Title: Poly(3-hydroxyalkanoate) polymerase 1 (phaA), Pseudomonas putida

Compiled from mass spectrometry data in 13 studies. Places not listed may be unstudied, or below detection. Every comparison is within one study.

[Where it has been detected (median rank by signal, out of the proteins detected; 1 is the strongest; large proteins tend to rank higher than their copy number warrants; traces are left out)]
  cultured cells | rank 450 of 2100 (12 studies, middle half 390 to 590)

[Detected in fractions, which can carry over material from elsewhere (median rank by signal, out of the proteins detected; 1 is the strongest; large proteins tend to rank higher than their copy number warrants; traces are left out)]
  cultured cells, membranes | rank 140 of 2400 (1 study)

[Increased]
  acetate vs glucose as carbon source [Pseudomonas putida KT2440 wild-type strain cultures]: 4.8-fold (n=3)
  glucose with acetate vs glucose alone [Pseudomonas putida KT2440 wild-type strain cultures]: 1.6-fold (n=3)
  1 g/L isoprenol vs glucose [Pseudomonas putida KT2440 wild-type cells carrying plasmid pTE518]: 1.7-fold (n=2)
  2 g/L isoprenol vs glucose [Pseudomonas putida KT2440 wild-type cells carrying plasmid pTE518]: 2.4-fold (n=2)

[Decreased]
  gacA deletion vs parent strain [engineered Pseudomonas putida KT2440 strain 2162 cells]: 19-fold (n=4)
  p-coumarate added to D-alanine and L-malate vs D-alanine and L-malate alone [engineered Pseudomonas putida KT2440 strain grown in M9 minimal medium]: 1.7-fold (n=3)
  isoprenol vs no isoprenol [Pseudomonas putida KT2440 strain HGL0496 cultured in M9 glucose medium]: 2.2-fold (n=3)
  isoprenol vs no isoprenol [Pseudomonas putida KT2440 strain HGL0500 cultured in M9 glucose medium]: 4.3-fold (n=3)
  isoprenol vs no isoprenol [Pseudomonas putida KT2440 strain HGL0640 cultured in M9 glucose medium]: 1.7-fold (n=3)